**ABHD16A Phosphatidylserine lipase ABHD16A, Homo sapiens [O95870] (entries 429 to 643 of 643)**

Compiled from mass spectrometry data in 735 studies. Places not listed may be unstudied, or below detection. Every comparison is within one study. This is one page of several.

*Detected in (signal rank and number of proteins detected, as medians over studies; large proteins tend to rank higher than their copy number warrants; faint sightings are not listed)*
  OECM-1 cells — rank 3900 of 6700 (1 study)
  OVCAR-8 cells — rank 3900 of 6600 (1 study)
  HEK293T cells — rank 4100 of 7300 (10 studies, middle half 3600 to 4600)
  GAMG cells — rank 4000 of 7000 (2 studies)
  HCT116 cells — rank 4200 of 7800 (9 studies, middle half 4100 to 4400)
  KYSE-270 cells — rank 4400 of 8300 (1 study)
  pluripotent stem cells — rank 3600 of 5600 (1 study)
  H1299 cells — rank 4200 of 7500 (2 studies, 3400 to 5000)
  ME-1 cells — rank 3700 of 5800 (1 study)
  HT-1080 cells — rank 4500 of 8500 (2 studies, 4200 to 4800)
  SNU-C5 cells — rank 4400 of 8000 (1 study)
  Ewing sarcoma xenograft tumors (Homo sapiens with Mus musculus) — rank 3700 of 5600 (1 study)
  VL-17A cells — rank 3800 of 6100 (1 study)
  naive T cells — rank 3600 of 5400 (1 study)
  Panc 10.05 cells — rank 3600 of 5500 (1 study)
  A549 cells (Homo sapiens with Influenza A virus) — rank 4600 of 8800 (2 studies, 3200 to 6000)
  umbilical vein endothelial cells — rank 3800 of 5900 (2 studies, 3100 to 4500)
  giant cell tumor of bone cells — rank 4200 of 7000 (1 study)
  A375 cells — rank 4500 of 8000 (4 studies, 3700 to 4900)
  ML-2 cells — rank 3800 of 5800 (1 study)
  RS4;11 cells — rank 3900 of 5800 (1 study)
  IMR-90 cells — rank 4400 of 7500 (1 study)
  SIG-M5 cells — rank 3900 of 5800 (1 study)
  QBI-293 cells — rank 4300 of 7000 (1 study)
  A-498 cells — rank 4400 of 7400 (1 study)
  Kasumi-1 cells — rank 4000 of 5900 (1 study)
  THP-1 macrophages (Homo sapiens with Vaccinia virus) — rank 4400 of 7200 (1 study)
  SUM159PT cells — rank 3900 of 5600 (2 studies, 3800 to 3900)
  EOL-1 cells — rank 4000 of 5900 (1 study)
  EGI-1 cells — rank 4000 of 5800 (1 study)
  SKM-1 cells — rank 4000 of 6000 (1 study)
  fibroblasts (Homo sapiens with human cytomegalovirus) — rank 4300 of 6600 (1 study)
  SK-N-BE(2) cells — rank 4600 of 7600 (1 study)
  lymphoma cell lines — rank 5100 of 9100 (1 study)
  synovial membrane — rank 4500 of 7000 (1 study)
  SEM cells — rank 5000 of 8100 (1 study)
  KM12C cells — rank 4600 of 6800 (1 study)
  RC-K8 cells — rank 5000 of 7800 (1 study)
  OV81.2 cells — rank 4800 of 7200 (1 study)
  COR-L24 cells — rank 5300 of 8500 (1 study)
  PSN1 cells — rank 5500 of 8900 (1 study)
  BLM cells — rank 5100 of 7700 (1 study)
  hTERT RPE-1 cells — rank 5100 of 7800 (2 studies, 4500 to 5800)
  iPSC-derived retinal pigment epithelium — rank 5200 of 7600 (1 study)
  HEK293 Flp-In cells — rank 5600 of 8400 (1 study)
  MD55A3 cells — rank 5400 of 7700 (1 study)
  T-REx-293 cells — rank 6100 of 8900 (1 study)

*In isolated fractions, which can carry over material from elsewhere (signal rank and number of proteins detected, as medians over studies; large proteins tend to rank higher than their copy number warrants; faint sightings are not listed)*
  cerebral cortex, sarkosyl-insoluble fraction — rank 42 of 1800 (1 study)
  retinal pigment epithelium, mitochondria-enriched fraction — rank 440 of 4100 (1 study)
  brain white matter, myelin — rank 540 of 4600 (1 study)
  metastatic melanoma tissue, extracellular vesicles — rank 620 of 6000 (1 study)
  blood plasma, extracellular vesicles — rank 420 of 2500 (3 studies, 230 to 560)
  THP-1 macrophages, lipid droplets — rank 360 of 1600 (1 study)
  lung adenocarcinoma cell lines, membranes — rank 450 of 2200 (1 study)
  glioblastoma cells, mitochondria-associated membranes — rank 940 of 7500 (1 study)
  SHEP21N cells, membranes — rank 680 of 3200 (1 study)
  cerebral cortex, synaptoneurosomes — rank 880 of 5400 (1 study)
  HEK293T cells, REEP5-positive ER membrane vesicles — rank 750 of 3700 (1 study)
  plasma cells, cell surface — rank 880 of 3500 (1 study)
  cerebral cortex, microvessels — rank 1200 of 6100 (1 study)
  angular gyrus, sarkosyl-insoluble fraction — rank 1400 of 7500 (1 study)
  liver, microsomes — rank 1100 of 3800 (1 study)
  rhabdomyosarcoma cells, membranes — rank 1300 of 4500 (1 study)
  K562 cells, NP-40-soluble fraction — rank 1500 of 5400 (1 study)
  fibroblasts, organelles (Homo sapiens with Murine respirovirus) — rank 2000 of 6700 (1 study)
  engineered vascular tissue, ECM-enriched extract (guanidine) — rank 2200 of 7800 (1 study)
  A549 cells, early endosomes (Homo sapiens with Influenza A virus) — rank 2200 of 7400 (1 study)
  engineered vascular tissue, soluble extract — rank 2300 of 8100 (1 study)

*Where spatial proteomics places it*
  endoplasmic reticulum — MRC-5 cells, fibroblasts, U2OS cells, HEK293 cells, SGBS adipocytes, THP-1 cells, iNeurons, CFBE41o- cells

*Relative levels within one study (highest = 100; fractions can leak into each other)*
  hepatocytes 100, Kupffer cells 46, hepatic stellate cells 22, liver sinusoidal endothelial cells 15
  UT-7 cells 100, HEL92.1.7 cells 97, SET-2 cells 96, MOLM-13 cells 87, down to SD-1 cells 17
  TT cells 100, SU.86.86 cells 74, KYSE-270 cells 30, COR-L24 cells 20
  fractions of trophectoderm stem cells: nanovesicles 100, whole 44
  pelvis 100, vertebra 63, skull 48
  PLC/PRF/5 cells 100, SNU-387 cells 82, SNU-182 cells 60, Huh7 cells 53, down to HuH-1 cells 19
  MCF7 cells 100, K562 cells 91, NCI-H2030 cells 89, Jurkat cells 59, down to BLM cells 18
  SW1990 cells 100, AsPC-1 cells 51, PANC-1 cells 36, Panc 10.05 cells 34, down to HPAC cells 14
  PLC/PRF/5 cells 100, SNU-387 cells 81, SNU-182 cells 60, Huh7 cells 53, down to PH5CM-LTb1 cells 16
  fractions of HEK293T cells: REEP5-positive ER membrane vesicles 100, microsomes 15, whole 7
  fractions of HEK293T cells: SEC61b-positive ER membrane vesicles 100, microsomes 17, whole 10
  fractions of MDA-MB-231 cells: blebbisomes 100, motile vesicles 94, large extracellular vesicles 88, small extracellular vesicles 11

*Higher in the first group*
  22Rv1 prostate cancer cells vs benign RWPE-1 cells, both in MEM, in human 22Rv1 prostate cancer cells vs human RWPE-1 benign prostate epithelial cells: 1.8x (n=3)
  osteogenic induction for 14 days vs growth medium (day 0), mock control cells, in human ASC/TERT1 adipose-derived mesenchymal stem cells carrying an empty vector: 2.2x (n=3)
  adipogenic differentiation (14 days) vs undifferentiated, in human bone marrow-derived mesenchymal stromal cells expanded in culture: 2.6x (n=5)
  interferon gamma vs untreated, in cultured human brain endothelial cells: 1.8x (n=3)
  day 25 vs day 0 of differentiation, in human cerebral organoids derived from stem cells: 1.3x (n=4)
  day 120 vs day 0 of differentiation, in human cerebral organoids derived from stem cells: 1.3x (n=4)
  colon tumour vs non-tumour mucosa, in extracellular vesicles isolated from the interstitium of human colon tissue: 1.6x (n=10)
  interferon gamma (600 ng/ml, 48 h) vs DMSO vehicle control, in colorectal cancer patient-derived organoid cells expanded in culture: 1.6x (n=3)
  cortical organoids (IDMA medium) vs undifferentiated iPSCs, in 10-week cortical organoids differentiated from human induced pluripotent stem cells vs human induced pluripotent stem cells (UCLiOO017-A-1 line): 2.5x (n=3)
  cortical organoids (BrainPhys medium) vs undifferentiated iPSCs, in 10-week cortical organoids differentiated from human induced pluripotent stem cells vs human induced pluripotent stem cells (UCLiOO017-A-1 line): 2.2x (n=3)
  90 days of differentiation vs undifferentiated stem cells, in human neocortex-derived neuroepithelial stem cell cultures: 2.7x (n=3)
  toxic epidermal necrolysis vs healthy skin, in pan-cytokeratin-positive keratinocytes laser-microdissected from FFPE skin biopsies of people: 2x (n=5)
  invasive carcinoma vs FOXJ1-negative epithelium, in laser-microdissected epithelial cells from human fallopian tube lesions and high-grade serous carcinoma: 1.5x (n=6)
  YRDC knockdown vs control knockdown, both in high threonine medium, in human GSC456 glioblastoma stem cells: 1.4x (n=4)
  chronic heat stress 39 °C for 4 days vs 37 °C, wild type, in human HEK293T cells: 1.9x (n=3)
  chronic heat stress 39 °C for 4 days vs 37 °C, Hsp90α knockout, in human HEK293T cells: 1.8x (n=3)
  chronic heat stress 39 °C for 4 days vs 37 °C, Hsp90β knockout, in human HEK293T cells: 1.7x (n=3)
  PNPLA3-I148M vs wild-type PNPLA3, both treated with oleic acid for 16 h, in human Hep3B hepatoma cells with endogenous PNPLA3 (HiBiT-tagged): 1.4x (n=8)
  HNF4A SUMO consensus motif mutant (K365R, D367A) vs wild type, at day 9, in hepatic progenitor cells (day 9 of differentiation) derived from human embryonic stem cells: 1.5x (n=4)
  HCMV infection (48 h) vs mock, in ZAP knockout cells, in human HFF-1 foreskin fibroblasts: 1.5x (n=4)
  Inflachromene (5 days) vs untreated, in proliferative early-passage human IMR90 lung fibroblasts: 1.6x (n=3)
  induced hepatocytes vs iPSCs, both control, in induced hepatocytes differentiated from human iPSCs in culture vs human induced pluripotent stem cells: 1.7x (n=5)
  Ngn2-induced neurons (18 days) vs hiPSCs, in human hiPSC-derived Ngn2-induced neurons vs human hiPSCs: 4.5x (n=2)
  day 8 vs day 0 of neuronal differentiation, in H9 human embryonic stem cells differentiating into induced neurons by NGN2 induction: 1.4x (n=2)
  day 10 vs day 0 of neuronal differentiation, in H9 human embryonic stem cells differentiating into induced neurons by NGN2 induction: 1.6x (n=2)
  day 12 vs day 0 of neuronal differentiation, in H9 human embryonic stem cells differentiating into induced neurons by NGN2 induction: 1.7x (n=2)
  ATG12 knockout vs wild type, in day-12 induced neurons derived from human H9 embryonic stem cells: 1.3x (n=3)
  9 days of differentiation vs undifferentiated iPSCs, in human iPSC-derived NGN2-induced glial-free excitatory neurons (igNeurons) differentiated from iPSCs: 4.9x (n=3)
  day 40 neurons vs undifferentiated iPSCs, in human iPSC-derived NGN2-induced glial-free excitatory neurons (igNeurons) differentiated from iPSCs: 6.1x (n=3)
  day 7 of neuronal induction vs undifferentiated iPSCs, in human iPSC-derived cells carrying doxycycline-inducible NGN2, cultured feeder-free: 3.1x (n=3)
  day 14 of neuronal induction vs undifferentiated iPSCs, in human iPSC-derived cells carrying doxycycline-inducible NGN2, cultured feeder-free: 3.5x (n=3)
  day 60 vs day 5 of maturation, wild type, in human iPSC-derived cardiomyocytes: 19x (n=3)
  iPSC-derived endothelial cells (day 21) vs undifferentiated iPSCs, in human iPSC-derived endothelial cells vs human induced pluripotent stem cells: 1.8x (n=3)
  day 17 of differentiation vs day 0, in human induced pluripotent stem cells differentiated into keratinocytes in culture: 2.6x (n=5)
  day 3 of neuronal differentiation vs undifferentiated iPSCs, in human KOLF2.1J iPSCs differentiated into neurons in culture: 1.8x (n=5)
  day 7 of neuronal differentiation vs undifferentiated iPSCs, in human KOLF2.1J iPSCs differentiated into neurons in culture: 3.4x (n=5)
  day 10 of neuronal differentiation vs undifferentiated iPSCs, in human KOLF2.1J iPSCs differentiated into neurons in culture: 2.8x (n=5)
  day 14 of neuronal differentiation vs undifferentiated iPSCs, in human KOLF2.1J iPSCs differentiated into neurons in culture: 2.9x (n=5); this study has 2 more such comparisons
  day 5 vs day 0 of doxycycline-induced NGN3 differentiation, in human NGN3-inducible iPSC-derived neurons (NGN3m line) differentiated in culture: quantified only in Day 5 (n=3)
  day 5 vs day 3 of doxycycline-induced NGN3 differentiation, in human NGN3-inducible iPSC-derived neurons (NGN3m line) differentiated in culture: 2.4x (n=3)
  day 4 of differentiation vs day 0 iPSCs, in human Ff-I01 iPSCs differentiated into hepatocyte-like cells in 2D culture: 2.9x (n=2)
  day 7 of differentiation vs day 0 iPSCs, in human Ff-I01 iPSCs differentiated into hepatocyte-like cells in 2D culture: 4.6x (n=3)
  day 9 of differentiation vs day 0 iPSCs, in human Ff-I01 iPSCs differentiated into hepatocyte-like cells in 2D culture: 4.2x (n=3)
  day 11 of differentiation vs day 0 iPSCs, in human Ff-I01 iPSCs differentiated into hepatocyte-like cells in 2D culture: 4x (n=3); this study has 3 more such comparisons
  pitavastatin (24 h) vs DMSO, in BRAF-inhibitor resistant cells, in human K029A melanoma cells: 1.4x (n=3)
  PMA vs untreated, in SNORD91A-inactivated cells, in human K562 cells with SNORD91A gene inactivated: 1.5x (n=4)
  imatinib-resistant ImR vs parental K562, both drug-free, in human K562 chronic myeloid leukemia cells and their imatinib-resistant derivative ImR: 1.3x (n=4)
  differentiation day 4 (96 h) vs proliferating myoblasts (day -1), in immortalized human KM155C25 skeletal muscle satellite cells: 1.4x (n=3)
  day 15 of differentiation vs day 0, wild type, in human LUHMES cells differentiated towards neurons in culture: 5x (n=3)
  M1 macrophages vs monocytes, in monocyte-derived myeloid cells from healthy human blood donors vs monocytes from healthy human blood donors: 3.2x (n=3)
  STARD7 shRNA knockdown vs control shRNA, in human MCF7 breast cancer cells: 1.6x (n=3)
  tamoxifen-resistant (TAMR) vs parental, both serum-starved and unstimulated, in human MCF7 breast cancer cells: 1.6x (n=3)
  tamoxifen-resistant (TAMR) cells with 4-hydroxytamoxifen vs parental cells in normal medium, in human MCF7 breast cancer cells: 1.5x (n=3)
  cisplatin-resistant vs cisplatin-sensitive, in human MDA-MB-231 triple-negative breast cancer cells: 1.7x (n=3)
  cisplatin-resistant vs cisplatin-sensitive, in human MDA-MB-231 triple-negative breast cancer cells: 1.5x (n=3)
  palbociclib (7 days) vs DMSO, in serum-containing medium, in human MDA-MB-231 breast cancer cells: 1.6x (n=2)
  palbociclib (7 days) vs DMSO, serum-free medium for the last 24 h, in human MDA-MB-231 breast cancer cells: 1.5x (n=3)
  radioresistant vs parental (radiosensitive), in human MDA-MB-231 triple-negative breast cancer cells: 2x (n=3)
  PMA (96 h) vs untreated, in human MO3.13 oligodendroglial cell line: 1.8x (n=3)
  IFN-γ (48 h) vs no IFN-γ, both with negative control siRNA, in human NCI-H1944 lung adenocarcinoma cells: 1.3x (n=3)
  IFN-γ (48 h) vs no IFN-γ, both with PTP4A1 siRNA, in human NCI-H1944 lung adenocarcinoma cells: 1.3x (n=3)
  day 8 vs day 0 of neuronal induction, 2D culture, in human ReNcell neural stem cells differentiated into neurons: 1.7x (n=2)
  day 18 vs day 0 of neuronal induction, 2D culture, in human ReNcell neural stem cells differentiated into neurons: 1.6x (n=2)
  day 8 vs day 0 of neuronal induction, 3D culture, in human ReNcell neural stem cells differentiated into neurons: 1.7x (n=2)
  day 18 vs day 0 of neuronal induction, 3D culture, in human ReNcell neural stem cells differentiated into neurons: 2x (n=2)
  palbociclib 6 days vs 2 days, in human RPE1 cells arrested in G1 with palbociclib: 1.4x (n=3)
  palbociclib alone (enlarged) vs palbociclib plus Torin1 for 6 days, in human RPE1 cells arrested in G1 with palbociclib: 1.3x (n=3)
  CTCF degradation by IAA (48 h) vs untreated, in human SEM B-cell acute lymphoblastic leukemia cells carrying an auxin-inducible degron on CTCF: 1.3x (n=3)
  differentiated vs undifferentiated, wild type, in human SH-SY5Y neuroblastoma cells: 2.1x (n=3)
  retinoic acid in 10% FBS for 6 days vs undifferentiated, in human SH-SY5Y neuroblastoma cells: 2.3x (n=3)
  retinoic acid then retinoic acid plus TPA in 10% FBS for 6 days vs undifferentiated, in human SH-SY5Y neuroblastoma cells: 2.2x (n=3)
  retinoic acid in 3% FBS for 6 days vs undifferentiated, in human SH-SY5Y neuroblastoma cells: 2.1x (n=3)
  differentiation for 10 days vs undifferentiated, wild type, in human SH-SY5Y neuroblastoma cells: 1.9x (n=3)
  PMA-differentiated M0 macrophages vs undifferentiated THP-1 monocytes, in PMA-differentiated human THP-1 macrophages vs human THP-1 cells: 3.4x (n=3)
  2% DMSO vs N2B27 medium without DMSO, in human naive pluripotent stem cells differentiated in 2D culture toward trophectoderm: 1.7x
  prostratin vs untreated, in human U1 promonocytic cells latently infected with HIV-1: 1.3x (n=3)
  DON vs untreated, in human U1 promonocytic cells latently infected with HIV-1: 1.4x (n=3)
  DON plus prostratin vs untreated, in human U1 promonocytic cells latently infected with HIV-1: 1.4x (n=3)
  39 °C vs 37 °C in non-silencing control cells, in human U-2 OS osteosarcoma cells: 1.6x (n=4)
  TA shRNA knockdown vs no knockdown, both with doxycycline for 9 days, in human WaGa Merkel cell carcinoma cells: 1.9x (n=3)
  TA shRNA knockdown vs wild type (10 days), in human WaGa Merkel cell carcinoma cells: 1.5x (n=3)
  aging vs control, in human WI-38 fibroblast cells: 1.9x

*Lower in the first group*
  EBV infection (2 days) vs uninfected, in primary B cells isolated from human peripheral blood and cultured: 1.3x (n=3)
  EBV infection (4 days) vs uninfected, in primary B cells isolated from human peripheral blood and cultured: 1.6x (n=3)
  EBV infection (7 days) vs uninfected, in primary B cells isolated from human peripheral blood and cultured: 1.8x (n=3)
  EBV infection (14 days) vs uninfected, in primary B cells isolated from human peripheral blood and cultured: 1.7x (n=3)
  3D culture vs 2D culture, in human C3A hepatocellular carcinoma cells: 1.8x (n=3)
  HNF4A DNA-binding domain deletion vs wild type, at day 16, in immature hepatocytes (day 16 of differentiation) derived from human embryonic stem cells: 1.6x (n=4)
  passage 0 vs day 17 of differentiation, in human induced pluripotent stem cells differentiated into keratinocytes in culture: 2.5x (n=5)
  chronic BRAF-inhibitor resistant vs parental, both DMSO-treated, in human K029A melanoma cells: 2.7x (n=3)
  PUM2 siRNA vs non-targeting siRNA, in human KGN granulosa tumor cells: 1.5x (n=3)
  Melbourne Medium vs conventional DMEM, both in 2D culture, in human MDA-MB-231 breast cancer cells: 1.5x (n=4)
  M2a (M-CSF, then IL-4 and IL-13) vs M1 (GM-CSF, then LPS and IFN-γ), in primary human monocyte-derived macrophages differentiated in vitro from blood CD14+ monocytes: 2.6x (n=4)
  M2c (M-CSF, then IL-10) vs M1 (GM-CSF, then LPS and IFN-γ), in primary human monocyte-derived macrophages differentiated in vitro from blood CD14+ monocytes: 1.9x (n=4)
  periprosthetic joint infection vs non-infectious arthroplasty failure, in sonicate fluid from arthroplasty components removed at revision surgery from people: 2.2x (n=24)

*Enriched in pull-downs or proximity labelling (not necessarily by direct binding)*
  ARNTL pull-down vs IgG, enzalutamide-resistant 42D cells, in RIME pull-downs from human 42D enzalutamide-resistant prostate cancer cells: quantified only in ARNTL 42D (n=4)
  x-alk-IAA probe with UV vs without UV, in neutravidin pull-downs of clicked probe-labeled proteins from human epithelial cancer cells: quantified only in x-alk-IAA UV (n=4)
  PRICKLE3 miniTurboID vs miniTurboID alone, in streptavidin pull-downs of biotinylated proteins from human HEK293 T-REx cells expressing miniTurboID-V5: 4x (n=5)
  673A-MA probe pull-down vs DMSO no-probe control, in streptavidin pull-downs from human cells with doxycycline-induced NRAS Q61R expression after 14 days of senescence induction: 6.9x (n=4)
  probe 2 vs Navtemadlin alone without probe, in streptavidin-enriched proteins from human SJSA-1 cells photo-crosslinked with clickable probes: quantified only in Probe 2 (n=4)
  OB-b3 probe (1 µM) vs null probe (20 µM), in biotin-azide Neutravidin pull-downs of photo-crosslinked probe-labelled proteins from human SJSA-1 cells: quantified only in OB-b3 probe (n=4)
  OP-1 probe (10 µM) vs null probe (20 µM), in biotin-azide Neutravidin pull-downs of photo-crosslinked probe-labelled proteins from human SJSA-1 cells: quantified only in OP-1 probe (n=4)
  PP-2 probe (5 µM) vs null probe (20 µM), in biotin-azide Neutravidin pull-downs of photo-crosslinked probe-labelled proteins from human SJSA-1 cells: quantified only in PP-2 probe (n=4)
  OB-b3 probe vs parent compound OB-b alone, in streptavidin-type (NeutrAvidin) enrichment of probe-labelled proteins from human SJSA-1 cells: quantified only in probe (n=4)
  probe PP-2 vs parent compound without probe, in biotin-neutravidin enrichments of photo-crosslinked, clicked proteins from human SJSA-1 osteosarcoma cells: quantified only in probe (n=4)
  APEX2-ULK1 wild type vs APEX2 alone, both tethered to mitochondria, in APEX2 proximity-labelling streptavidin pull-downs from human U2OS Flp-In T-REx cells expressing mitochondria-anchored FRB-FIS1: 3.3x (n=3)

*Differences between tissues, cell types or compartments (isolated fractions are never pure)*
  primary adipocytes vs stromal vascular fraction, in Homo sapiens: 1.5x lower (n=7)
  density fraction 7 (mitochondria-enriched EVs) vs fraction 4 (endo-lysosomal-enriched EVs), in extracellular vesicles isolated by density gradient from postmortem brain tissue of individuals with Alzheimer's disease: 1.6x higher (n=8)
  density fraction 8 vs fraction 1, in extracellular vesicles isolated by density gradient from postmortem brain tissue of individuals with Alzheimer's disease: 2.5x higher (n=5)
  membrane/organelle fraction vs cytosol, resting cells, in Homo sapiens CD4+ T cells: 2.4x higher (n=3)
  cortical plate vs ventricular zone, in microdissected layers of human developing neocortex: 2.9x higher (n=4, technical repeats)
  fibroblasts vs iPSCs, in Homo sapiens: 1.3x higher (n=3)
  nuclear vs cytoplasmic fraction, mock-infected, in Homo sapiens foreskin fibroblasts: 3.5x higher (n=3)
  immortalized HCMEC/D3 cells vs primary HBMVEC, in Homo sapiens: 2.8x lower (n=3)
  microsomes vs cell lysate, in human HEK293T cells expressing cleavable epitope-tagged REEP5: 1.9x higher (n=3)
  hepatic stellate cells vs hepatocytes, in Homo sapiens: 4.2x lower (n=3)
  HUVECs vs iPSCs, in Homo sapiens: 2.1x higher (n=3)
  liver sinusoidal endothelial cells vs hepatocytes, in Homo sapiens: 6x lower (n=3)
  MoVes vs small EVs, in extracellular vesicles from human MDA-MB-231 breast cancer cells: 7.8x higher (n=3)
  hSYN1::dTomato+ neurons vs SOX2::EGFP+ progenitors at day 60, in Homo sapiens: 1.4x higher (n=3)
  hSYN1::dTomato+ neurons vs SOX2::EGFP+ progenitors at day 90, in Homo sapiens: 1.4x higher (n=3)
  hSYN1::dTomato+ neurons vs SOX2::EGFP+ progenitors at day 120, in Homo sapiens: 1.4x higher (n=3)
  islets vs exocrine tissue, non-pregnant, in Homo sapiens: 3.1x higher (n=6)
  skull vs pelvis, in Homo sapiens: 1.9x lower (n=15)
  extracellular vesicles vs whole cell lysate, in Homo sapiens trophectoderm stem cells: 2.9x lower (n=6)

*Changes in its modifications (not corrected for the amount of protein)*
  K429 ubiquitylation (GlyGly on lysine) (O95870): atrial fibrillation vs sinus rhythm, in left atrial appendage tissue of patients undergoing cardiac valve surgery: 1.7x higher (n=3)
  T32 phosphorylation (O95870): 10% serum (10 min) vs untreated, in human BT-474 cells: 4.3x higher (n=4)
  T32 phosphorylation (O95870): 10% serum (10 min) vs untreated, in human cardiac myocytes (HCM) in culture: 4.9x higher (n=4)
  T32 phosphorylation (O95870): 10% serum (10 min) vs untreated, in human DLD-1 cells: 11x higher (n=4)
  T32 phosphorylation (O95870): 10% serum (10 min) vs untreated, in human HaCaT cells: 220x higher (n=4)
  T32 phosphorylation (O95870): 10% serum (10 min) vs untreated, in human HepG2 cells: 4.4x higher (n=4)
  T32 phosphorylation (O95870): 10% serum (10 min) vs untreated, in human ML-1 cells: 7.4x higher (n=4)
  T32 phosphorylation (O95870): SCF (8 min) vs untreated, in human skin-derived mast cells cultured from skin: quantified only in SCF 8 min (n=3)
  T32 phosphorylation (O95870): SCF (8 min) vs untreated, in human skin-derived mast cells cultured from foreskin tissue: quantified only in SCF 8 min (n=3)